TG 22:1_32:3

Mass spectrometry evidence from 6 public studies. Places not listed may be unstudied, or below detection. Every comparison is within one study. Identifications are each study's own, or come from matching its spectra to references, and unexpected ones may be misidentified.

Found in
- blood plasma (Homo sapiens): 3 studies
- blood serum (Homo sapiens): 1 study
- umbilical cord blood plasma (Homo sapiens): 1 study
- white adipose tissue (Myotis lucifugus): 1 study